pgrmc1 Membrane-associated progesterone receptor component 1, Danio rerio

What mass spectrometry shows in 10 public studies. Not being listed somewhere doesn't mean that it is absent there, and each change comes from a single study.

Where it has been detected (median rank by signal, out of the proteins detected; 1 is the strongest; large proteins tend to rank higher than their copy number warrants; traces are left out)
* liver [no. 390 of 3000 (2 studies, 360 to 420)]
* larval trunk [no. 720 of 5700 (1 study)]
* endothelial cells [no. 590 of 2000 (1 study)]
* larva [no. 650 of 1300 (1 study)]
* eye [no. 1200 of 2700 (1 study)]
* testis [no. 770 of 1100 (1 study)]
* PAC2 cells [no. 2200 of 6400 (1 study)]
* atrium [no. 2100 of 5300 (1 study)]
* ventricle [no. 2300 of 5000 (1 study)]
* sperm [no. 2300 of 4700 (1 study)]
* embryo [no. 2300 of 3800 (1 study)]

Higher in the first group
* day 28 (late stationary phase) vs day 4 (early exponential phase) — zebrafish PAC2 embryonic cell line cultured cells — 1.5× (n=3)